UPF1, Regulator of nonsense transcripts 1 in Homo sapiens (entries 1 to 261 of 1044)

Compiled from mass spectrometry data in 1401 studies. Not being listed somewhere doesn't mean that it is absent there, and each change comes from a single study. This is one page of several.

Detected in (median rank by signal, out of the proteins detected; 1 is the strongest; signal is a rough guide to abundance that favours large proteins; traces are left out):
osteosarcoma cells	no. 140 of 7100 (1 study)
MDA-MB-468 cells	no. 130 of 5600 (5 studies, 64 to 500)
RC-K8 cells	no. 160 of 7800 (1 study)
KM12L4a cells	no. 140 of 5600 (1 study)
D283 Med cells	no. 190 of 9600 (1 study)
GSC456 glioblastoma stem cells	no. 180 of 7000 (1 study)
Huh7 cells (Homo sapiens with SARS coronavirus)	no. 180 of 6500 (1 study)
OCI-Ly1 cells	no. 200 of 7900 (1 study)
glioblastoma tumor	no. 120 of 3100 (1 study)
fibroblasts (Homo sapiens with human cytomegalovirus)	no. 180 of 6600 (1 study)
cervical squamous cell carcinoma cells	no. 180 of 6300 (1 study)
Huh7 cells (Homo sapiens with MERS coronavirus)	no. 220 of 6900 (1 study)
Patu-T cells	no. 140 of 2800 (1 study)
C-28/I2 cells	no. 170 of 3800 (1 study)
THP-1 macrophages (Homo sapiens with Vaccinia virus)	no. 240 of 7200 (1 study)
NCI-H1568 cells	no. 240 of 7200 (1 study)
TEX cells	no. 230 of 6800 (1 study)
HFFF2 cells (Homo sapiens with Human betaherpesvirus 5)	no. 230 of 6800 (1 study)
iPSC-derived neuronal cells	no. 250 of 7600 (1 study)
stem cell-derived cerebral organoids	no. 220 of 5600 (1 study)
urothelial tumoroids	no. 180 of 3800 (1 study)
KBM-7 cells	no. 260 of 7500 (1 study)
HLE-B3 cells	no. 200 of 4600 (1 study)
1321N1 cells	no. 310 of 11000 (1 study)
U1 cells (Homo sapiens with Human immunodeficiency virus 1)	no. 240 of 6400 (1 study)
testis	no. 230 of 5700 (1 study)
SNU-C5 cells (Homo sapiens with Escherichia coli)	no. 300 of 9100 (1 study)
naive pluripotent stem cells	no. 200 of 4300 (1 study)
COR-L24 cells	no. 290 of 8500 (1 study)
giant cell tumor of bone cells	no. 260 of 7000 (1 study)
Huh7 cells (Homo sapiens with Severe acute respiratory syndrome coronavirus 2)	no. 250 of 5900 (2 studies, 230 to 260)
cultured breast cell line	no. 270 of 6900 (1 study)
LS180 cells	no. 340 of 11000 (1 study)
ovarian clear cell carcinoma cells	no. 260 of 6100 (1 study)
SCC13 cells	no. 220 of 4400 (1 study)
293T cells (Homo sapiens with Severe acute respiratory syndrome coronavirus 2)	no. 300 of 7600 (1 study)
SNU-C5 cells	no. 310 of 8000 (1 study)
KG-1a cells	no. 270 of 6000 (1 study)
Hep3B2.1-7 cells	no. 290 of 6600 (1 study)
osteoblasts	no. 300 of 7100 (1 study)
HFFF-TERT fibroblasts (Homo sapiens with Vaccinia virus)	no. 310 of 6900 (2 studies, 250 to 360)
HFFF-TERT fibroblasts	no. 310 of 6900 (2 studies, 250 to 360)
LM2 cells	no. 320 of 7400 (1 study)
HFFF-TERT fibroblasts (Homo sapiens with Human betaherpesvirus 5)	no. 310 of 7000 (2 studies, 250 to 370)
MCF7 and T47D cells	no. 320 of 7400 (1 study)
urothelial cells (Homo sapiens with BK polyomavirus)	no. 330 of 7500 (1 study)
urothelial tumor cells	no. 230 of 3700 (1 study)
HFFF-TERT fibroblasts (Homo sapiens with human cytomegalovirus)	no. 290 of 5800 (1 study)
iPSC-derived neural cells	no. 350 of 8300 (1 study)
MUTZ-3 cells	no. 250 of 4200 (1 study)
TIG-3 cells	no. 320 of 6700 (1 study)
mammary epithelial and breast cancer cell lines	no. 260 of 4300 (1 study)
NCM460 cells	no. 150 of 1300 (1 study)
B-ALL cells	no. 170 of 1800 (1 study)
urothelial cells	no. 350 of 7500 (1 study)
SW1710 cells	no. 200 of 2500 (1 study)
lymphoblastoid cells	no. 240 of 3600 (2 studies, 170 to 320)
MDA-MB-231-LM2 cells	no. 310 of 5600 (1 study)
TT cells	no. 370 of 8100 (1 study)
NALM-6 cells	no. 380 of 8100 (1 study)
VM-Cub-1 cells	no. 200 of 2400 (1 study)
OECM-1 cells	no. 350 of 6700 (1 study)
HCCLM3 cells	no. 330 of 5800 (1 study)
SW480 and SW620 cells	no. 260 of 3700 (1 study)
endothelial cells	no. 280 of 4300 (1 study)
GP2d cells	no. 340 of 6200 (1 study)
MOLT-4 cells	no. 330 of 5600 (2 studies, 240 to 410)
MelJuSo cells	no. 320 of 5000 (2 studies, 200 to 440)
Hs 578T cells	no. 340 of 5600 (2 studies, 180 to 500)
AC16 cells (Homo sapiens with Severe acute respiratory syndrome coronavirus 2)	no. 300 of 4400 (1 study)
SNU-423 cells	no. 370 of 6600 (1 study)
KARPAS-45 cells	no. 270 of 3400 (1 study)
low-grade serous ovarian cancer cells	no. 270 of 3400 (1 study)
Kasumi-1 cells	no. 320 of 4500 (3 studies, 240 to 430)
HBLAK cells	no. 240 of 2400 (1 study)
LNCaP AI cells	no. 400 of 6700 (1 study)
UT-7 cells	no. 370 of 5900 (1 study)
CHP-212 cells	no. 220 of 1900 (1 study)
bladder cancer cell lines	no. 340 of 4900 (1 study)
HPB-ALL cells	no. 280 of 3200 (1 study)
SCaBER cells	no. 360 of 5400 (1 study)
K029A cells	no. 410 of 6600 (1 study)
fibroblasts (Homo sapiens with Murine respirovirus)	no. 430 of 7300 (1 study)
UM-UC-3 cells	no. 330 of 4100 (2 studies, 160 to 490)
embryoid bodies	no. 440 of 7200 (1 study)
SW1990 cells	no. 440 of 7000 (1 study)
1BR3-hTERT cells	no. 450 of 7400 (1 study)
MD55A3 cells	no. 460 of 7700 (1 study)
HaCaT cells (Homo sapiens with Human alphaherpesvirus 1)	no. 400 of 5800 (1 study)
LS1034 cells	no. 470 of 7900 (1 study)
MRC-5 cells (Homo sapiens with Simian adenovirus Y25 with Severe acute respiratory syndrome coronavirus 2)	no. 410 of 5900 (1 study)
ML-2 cells	no. 410 of 5800 (1 study)
BxPC-3 cells	no. 310 of 3300 (3 studies, 310 to 520)
NCI-H929 cells	no. 500 of 8500 (1 study)
SCC61 cells	no. 320 of 3300 (1 study)
OCI-AML5 cells	no. 420 of 5900 (1 study)
293T cells	no. 400 of 5400 (2 studies, 290 to 520)
HL-60 cells	no. 380 of 4600 (6 studies, 150 to 640)
A673 cells	no. 430 of 5900 (2 studies, 360 to 500)
Panc 10.05 cells	no. 410 of 5500 (1 study)
iPSC-derived retinal pigment epithelium	no. 490 of 7600 (1 study)
HUVEC-CS cells	no. 430 of 5900 (1 study)
P12-ICHIKAWA cells	no. 330 of 3300 (1 study)
KG-1 cells	no. 440 of 6000 (1 study)
RERF-LC-KJ cells	no. 330 of 3300 (1 study)
LOUCY cells	no. 340 of 3600 (1 study)
CCRF-CEM cells	no. 340 of 3600 (1 study)
ALL-SIL cells	no. 330 of 3300 (1 study)
BJ-5ta cells	no. 470 of 6400 (1 study)
Caco-2 cells (Homo sapiens with Severe acute respiratory syndrome coronavirus 2)	no. 420 of 5100 (4 studies, 310 to 500)
SK-N-BE(2) cells (Homo sapiens with Human alphaherpesvirus 3)	no. 440 of 5600 (1 study)
luminal progenitor cells	no. 450 of 5800 (1 study)
SK-MEL-28 cells	no. 500 of 7000 (2 studies, 270 to 720)
MOLT-16 cells	no. 350 of 3400 (1 study)
PC-3 cells	no. 430 of 5200 (11 studies, middle half 350 to 920)
A549-hACE2 cells (Homo sapiens with Severe acute respiratory syndrome coronavirus 2)	no. 500 of 6700 (1 study)
JJN-3 cells	no. 560 of 8400 (1 study)
BT-549 cells	no. 470 of 5900 (4 studies, 200 to 1700)
EOL-1 cells	no. 470 of 5900 (1 study)
KYSE-270 cells	no. 560 of 8300 (1 study)
pleura	no. 460 of 5500 (1 study)
PEER cells	no. 360 of 3400 (1 study)
SU.86.86 cells	no. 550 of 7900 (1 study)
Tig120 fibroblasts	no. 370 of 3500 (1 study)
OKF6/TERT1 cells	no. 400 of 4100 (1 study)
SUM159PT cells	no. 470 of 5600 (5 studies, 360 to 1300)
A549-hACE2 cells	no. 510 of 6700 (1 study)
OVSAHO cells	no. 440 of 5000 (1 study)
fibroblasts (Homo sapiens with Human betaherpesvirus 5)	no. 520 of 6900 (1 study)
tumor pericytes	no. 470 of 5600 (1 study)
A431/CCKBR cells	no. 380 of 3500 (1 study)
HK-2 cells (Homo sapiens with Severe acute respiratory syndrome coronavirus 2)	no. 420 of 4300 (1 study)
WaGa cells (Homo sapiens with Merkel cell polyomavirus)	no. 410 of 4200 (1 study)
retinal pigment epithelium	no. 540 of 7100 (1 study)
MM6 cells	no. 490 of 5900 (1 study)
cultured cancer cells	no. 580 of 8300 (1 study)
HSB-2 cells	no. 370 of 3300 (1 study)
U937 cells	no. 470 of 5400 (6 studies, 240 to 970)
NT2-D1 cells	no. 450 of 4800 (1 study)
SET-2 cells	no. 500 of 5900 (1 study)
PL-21 cells	no. 500 of 5700 (1 study)
SUIT-2.028 cells	no. 270 of 1700 (1 study)
UPMD2 cells	no. 370 of 3200 (1 study)
MFM223 and MDA-MB-231 cells	no. 550 of 6900 (1 study)
NCI-H660 cells	no. 640 of 9500 (1 study)
RKO cells	no. 480 of 5200 (9 studies, middle half 380 to 510)
MEL202 R625G-DEG cells	no. 590 of 7900 (1 study)
DKFZ-BT40 cells	no. 500 of 5600 (1 study)
HEK293A cells	no. 440 of 4400 (1 study)
UPMM3 cells	no. 380 of 3200 (1 study)
SD-1 cells	no. 500 of 5700 (1 study)
bone marrow mesenchymal stem cells	no. 500 of 5500 (2 studies, 280 to 710)
HEL92.1.7 cells	no. 510 of 5800 (1 study)
organotypic epidermis	no. 550 of 6700 (1 study)
liver sinusoidal endothelial cells	no. 560 of 6800 (1 study)
SKOV3-IP1 cells	no. 540 of 6300 (1 study)
Ewing sarcoma cells	no. 580 of 7300 (1 study)
HBEC3-KT cells	no. 460 of 4600 (1 study)
mesangial cells	no. 560 of 6800 (1 study)
Mono-Mac-6 cells	no. 530 of 6000 (1 study)
QBI-293 cells	no. 570 of 7000 (1 study)
CD34+ hematopoietic stem/progenitor cells	no. 570 of 7000 (1 study)
RS4;11 cells	no. 530 of 5800 (1 study)
SKM-1 cells	no. 530 of 6000 (1 study)
U251 cells	no. 510 of 5400 (3 studies, 450 to 610)
LX-2 cells	no. 590 of 7300 (2 studies, 530 to 660)
ME-1 cells	no. 530 of 5800 (1 study)
hTERT RPE-1 cells	no. 590 of 7100 (3 studies, 220 to 1000)
cortical organoids	no. 490 of 4900 (4 studies, 230 to 760)
H4 cells	no. 510 of 5100 (1 study)
pancreatic stellate cells	no. 460 of 4200 (1 study)
N/TERT keratinocytes	no. 490 of 4700 (1 study)
HFFF2 cells	no. 590 of 6700 (1 study)
SW620 cells	no. 510 of 5000 (6 studies, 330 to 1200)
Flp-In T-REx 293 cells	no. 660 of 8300 (1 study)
SW1463 cells	no. 670 of 8600 (1 study)
kidney tubular epithelial cells	no. 700 of 9200 (1 study)
cancer cell lines	no. 610 of 6900 (2 studies, 380 to 840)
THP-1 cells (Homo sapiens with Semliki Forest virus)	no. 520 of 4900 (1 study)
T24 cells	no. 490 of 4400 (4 studies, 160 to 1400)
KMS-34 cells	no. 510 of 4700 (1 study)
WPMY-1 cells	no. 410 of 3100 (1 study)
PLB-985 cells	no. 580 of 5900 (1 study)
VCaP cells	no. 600 of 6300 (2 studies, 300 to 890)
placenta barrier model	no. 630 of 7000 (1 study)
H4 neuroglioma cells	no. 440 of 3500 (1 study)
CD4+CCR6+ T cells	no. 530 of 5000 (1 study)
lung adenocarcinoma cells	no. 640 of 7100 (2 studies, 400 to 880)
A549-ACE2 cells	no. 570 of 5700 (3 studies, 560 to 1800)
induced pluripotent stem cells	no. 640 of 7000 (20 studies, middle half 500 to 980)
PSN1 cells	no. 720 of 8900 (1 study)
H1688 cells	no. 360 of 2200 (1 study)
PeTa cells	no. 470 of 3700 (1 study)
DKFZ-BT66 cells	no. 580 of 5700 (1 study)
embryonic stem cells	no. 650 of 7100 (6 studies, 320 to 2200)
lentoid bodies	no. 720 of 8700 (1 study)
A549-ACE2 cells (Homo sapiens with Severe acute respiratory syndrome coronavirus 2)	no. 590 of 5700 (3 studies, 560 to 1800)
BT-474 cells	no. 600 of 5800 (4 studies, 130 to 1100)
MRC-5 cells	no. 540 of 4700 (2 studies, 440 to 640)
PNT1A cells	no. 570 of 5300 (1 study)
pericytes	no. 640 of 6500 (1 study)
WM239A cells	no. 670 of 7200 (1 study)
A375 cells	no. 600 of 5800 (15 studies, middle half 430 to 700)
renal proximal tubular epithelial cells	no. 680 of 7500 (1 study)
lymphoma cell lines	no. 760 of 9100 (1 study)
renal proximal tubular epithelial cells (Homo sapiens with BK polyomavirus)	no. 690 of 7500 (1 study)
UPMM2 cells	no. 440 of 3000 (1 study)
hESC-derived organoids	no. 680 of 7200 (1 study)
EA.hy926 cells	no. 710 of 7900 (2 studies, 590 to 830)
VL-17A cells	no. 630 of 6100 (1 study)
A1847 cells	no. 530 of 4400 (1 study)
astrocytes (Homo sapiens with Human immunodeficiency virus 1 with Severe acute respiratory syndrome coronavirus 2)	no. 600 of 5600 (1 study)
OCI-AML2 cells	no. 590 of 5200 (2 studies, 490 to 690)
dermal microvascular endothelial cells	no. 670 of 6700 (2 studies, 560 to 780)
NCI-H1650 cells	no. 470 of 3300 (1 study)
HFF-1 cells (Homo sapiens with Human betaherpesvirus 5)	no. 580 of 5100 (1 study)
HPDE cells	no. 410 of 2500 (1 study)
RT-112 cells	no. 410 of 2600 (2 studies, 190 to 640)
92-1 cells	no. 450 of 2900 (1 study)
SIG-M5 cells	no. 630 of 5800 (1 study)
SK-N-BE(2) cells	no. 670 of 6600 (2 studies, 440 to 900)
H1792 cells	no. 450 of 2900 (1 study)
HaCaT cells	no. 520 of 3900 (7 studies, 410 to 1300)
lung microvascular endothelial cells	no. 560 of 4600 (1 study)
astrocytes (Homo sapiens with Severe acute respiratory syndrome coronavirus 2)	no. 620 of 5600 (1 study)
BT-20 cells	no. 650 of 6000 (2 studies, 360 to 930)
LN-229 cells	no. 450 of 2900 (1 study)
A549 cells (Homo sapiens with Simian adenovirus Y25 with Severe acute respiratory syndrome coronavirus 2)	no. 670 of 6400 (1 study)
K562 cells	no. 650 of 5900 (24 studies, middle half 390 to 760)
MCF7 cells	no. 550 of 4200 (35 studies, middle half 440 to 940)
iPSC-derived cardiac cells	no. 700 of 6800 (1 study)
HCT116 cells	no. 610 of 5100 (34 studies, middle half 500 to 800)
ECRF24 cells	no. 500 of 3300 (1 study)
SQ20B cells	no. 490 of 3200 (1 study)
fibroblasts	no. 650 of 5700 (6 studies, 400 to 1000)
HEK293T cells	no. 610 of 4900 (49 studies, middle half 450 to 930)
peripheral blood mononuclear cells	no. 670 of 5900 (5 studies, 320 to 2000)
Burkitt lymphoma tumor	no. 610 of 4900 (1 study)
GAMG cells	no. 740 of 7000 (2 studies, 490 to 980)
C1R cells	no. 420 of 2200 (1 study)
SK-N-SH cells (Homo sapiens with Severe acute respiratory syndrome coronavirus 2)	no. 600 of 4600 (1 study)
gastric cancer cell lines	no. 780 of 7500 (1 study)
kidney tubulointerstitium	no. 740 of 6800 (1 study)
SW480 cells	no. 720 of 6500 (9 studies, middle half 490 to 980)
low-grade serous ovarian carcinoma cell lines	no. 670 of 5500 (1 study)
Ramos cells	no. 600 of 4500 (5 studies, 500 to 760)
bone marrow stromal stem cells	no. 550 of 3700 (1 study)
MAST109 cells	no. 850 of 8700 (1 study)
KM12 cells	no. 670 of 5500 (2 studies, 520 to 820)
Ewing sarcoma xenograft tumors (Homo sapiens with Mus musculus)	no. 680 of 5600 (1 study)
LNCaP cells	no. 640 of 5000 (8 studies, middle half 610 to 810)
SNU-387 cells	no. 730 of 6300 (2 studies, 260 to 1200)
Huh7 cells	no. 760 of 6900 (13 studies, middle half 390 to 1100)
pericytes (Homo sapiens with Human immunodeficiency virus 1 with Severe acute respiratory syndrome coronavirus 2)	no. 750 of 6500 (1 study)
THP-1 cells	no. 620 of 4400 (19 studies, middle half 540 to 1000)
SW48 cells	no. 540 of 3400 (1 study)
pancreatic duct-like organoids	no. 670 of 5200 (2 studies, 470 to 860)
JSQ-3 cells	no. 530 of 3300 (1 study)
A549 cells (Homo sapiens with Influenza B virus)	no. 680 of 5300 (1 study)
activated CD4+ T cells	no. 550 of 3400 (1 study)
iPS cells	no. 540 of 3400 (5 studies, 430 to 1200)